**GOLM2, Protein GOLM2, Bos taurus [A2VE10]**

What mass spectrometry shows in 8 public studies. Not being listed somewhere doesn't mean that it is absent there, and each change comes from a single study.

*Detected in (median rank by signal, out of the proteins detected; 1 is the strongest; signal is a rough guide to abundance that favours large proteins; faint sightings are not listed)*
- testis; no. 420 of 4400 (1 study)
- cumulus cells; no. 530 of 2100 (1 study)
- granulosa cells; no. 1600 of 4100 (1 study)
- arcuate nucleus; no. 1800 of 4300 (1 study)
- anterior pituitary; no. 1700 of 3800 (1 study)
- MDBK cells; no. 2200 of 3100 (1 study)
- myoblasts; no. 2700 of 4800 (1 study)
- MDBK cells (Bos taurus with Caprine alphaherpesvirus 1); no. 2200 of 3100 (1 study)

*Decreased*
- heat inactivation after EV depletion vs no heat inactivation, in small extracellular vesicles isolated by ultracentrifugation from foetal bovine serum: 3x (n=3)
- heat inactivation after EV depletion vs heat inactivation before EV depletion, in small extracellular vesicles isolated by ultracentrifugation from foetal bovine serum: 4.2x (n=3)